# LOC123063260 (glutathione transferase), Triticum aestivum

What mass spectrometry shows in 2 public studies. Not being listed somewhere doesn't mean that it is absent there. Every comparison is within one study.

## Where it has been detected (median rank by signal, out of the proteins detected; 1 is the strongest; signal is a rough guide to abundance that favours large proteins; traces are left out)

root; rank 2200 of 6100 (1 study)
leaf; rank 1900 of 4100 (1 study)

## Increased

leaves of hydroponically grown wheat seedlings (cultivar Leningradskaya 6) | drought (20% PEG-6000, 8 days) vs control | 1.8-fold (n=3)